## Proteins captured by an Ap3A photoaffinity probe from human HEK293T cell lysate, compared with beads alone

Diadenosine triphosphate (Ap3A) is a dinucleotide that accumulates in cells under stress and is thought to act as an alarmone. A non-hydrolysable Ap3A analogue carrying a diazirine photo-crosslinker and a desthiobiotin tag was incubated with HEK293T cell lysate and irradiated with UV light to bond it covalently to nearby proteins. Tagged proteins were captured on streptavidin beads, washed under denaturing conditions and eluted with biotin. The comparison is with streptavidin beads incubated with lysate but no probe, which captures proteins that stick to the beads.

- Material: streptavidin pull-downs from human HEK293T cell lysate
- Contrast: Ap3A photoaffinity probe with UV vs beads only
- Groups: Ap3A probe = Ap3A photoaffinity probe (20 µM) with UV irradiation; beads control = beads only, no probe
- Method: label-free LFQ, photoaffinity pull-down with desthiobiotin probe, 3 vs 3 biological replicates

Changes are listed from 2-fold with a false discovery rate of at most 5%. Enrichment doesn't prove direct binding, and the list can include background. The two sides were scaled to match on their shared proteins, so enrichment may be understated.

Of 488 proteins compared, 73 were enriched.

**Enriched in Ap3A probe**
symbol	fold	consistent replicates
CKB	800×	3/3
GLO1	700×	3/3
ACLY	330×	3/3
LDHA	210×	3/3
LDHB	200×	3/3
PGK1	170×	3/3
EIF3A	84×	3/3
FASN	56×	3/3
HSP90AA1	32×	3/3
EPRS1	27×	3/3
MYH9	23×	3/3
CCT7	22×	3/3
CCT8	19×	3/3
HSP90AB1	18×	3/3
DHX9	18×	3/3
ECH1	16×	3/3
AIMP2	15×	3/3
PABPC1	15×	3/3
AHCY	11×	3/3
QARS1	11×	3/3
NPEPPS	11×	3/3
DARS1	9.4×	3/3
HNRNPU	9.2×	3/3
SFPQ	8.5×	3/3
SYNCRIP	7.9×	3/3
RPL13	7.5×	3/3
YBX1	7×	3/3
RPL4	6.8×	3/3
RPL7A	5.9×	3/3
RPL8	5.8×	3/3
TCP1	5.2×	3/3
ILF3	5.1×	3/3
HNRNPH1	4.8×	3/3
RPS9	4.6×	3/3
RPL10	4.2×	3/3
EIF4A1	4.1×	3/3
DDX5	3.5×	3/3
CCT3	3.4×	3/3
RPS19	3.4×	3/3
RPL22	2.6×	3/3

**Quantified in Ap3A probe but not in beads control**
gene name	replicates detected
POLR2A	3/3
HNRNPA2B1	3/3
PRDX4	3/3
GALK1	3/3
NLN	3/3
ANXA6	3/3
REXO2	3/3
EIF5	3/3
NIPSNAP3A	3/3
GSTO1	3/3
AK1	3/3
KHSRP	3/3
SORD	3/3
HSPE1	3/3
EIF3L	3/3
HNRNPA0	3/3
DECR1	3/3
MTAP	3/3
P4HB	3/3
STIP1	3/3
NT5DC1	3/3
CS	3/3
GPHN	3/3
PDXK	3/3
RPL34	3/3
MIF	3/3
THOP1	3/3
HNRNPD	3/3
EMC1	3/3
PDIA3	3/3
SSBP1	3/3
FDPS	3/3
PPP2R1A	3/3

Many of the enriched proteins bind nucleotides, including ATP-using kinases such as CKB, PGK1 and AK1 and the NADH-dependent lactate dehydrogenases LDHA and LDHB. Cytoplasmic aminoacyl-tRNA synthetases (EPRS1, QARS1, DARS1) and the chaperonin subunits CCT7 and CCT8 also stand out. A beads-only control does not remove proteins captured by the crosslinker or tag themselves, so competition with unlabelled Ap3A is the stricter test of specific binding.